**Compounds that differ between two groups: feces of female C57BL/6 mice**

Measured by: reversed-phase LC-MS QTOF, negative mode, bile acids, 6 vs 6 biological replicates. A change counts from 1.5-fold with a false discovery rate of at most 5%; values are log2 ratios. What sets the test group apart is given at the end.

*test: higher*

| name | log2 fold change |
| --- | --- |
| Taurocholic acid | +8.1 |
| Taurochenodeoxycholic acid | +7.5 |
| Tauroursodeoxycholic acid | +5.2 |
| Cholic acid | +5.0 |
| Chenodeoxycholic acid | +4.7 |
| Glycocholic acid | +2.1 |

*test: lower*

| molecule | log2 fold change |
| --- | --- |
| Ursodeoxycholic acid | -5.6 |
| Lithocholic acid | -3.0 |
| Hyodeoxycholic acid | -1.8 |
| Taurohyodeoxycholic acid | -1.7 |
| Glycolithocholic acid | -1.0 |

The two groups: 2% cholestyramine diet vs control diet, day 28. Young female C57BL/6 mice were kept for 28 days on either a control diet or a diet with 2% cholestyramine, which binds bile acids in the intestinal lumen and increases their delivery to the colon and excretion. Fecal bile acids were measured by reversed-phase LC-MS in negative mode.

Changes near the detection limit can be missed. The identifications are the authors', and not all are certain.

Taurocholic and taurochenodeoxycholic acids and the free primary bile acids cholic and chenodeoxycholic acid are strongly elevated. The secondary bile acid lithocholic acid and ursodeoxycholic and hyodeoxycholic acids are lower, pointing to reduced bacterial processing of the bile acids bound by the resin.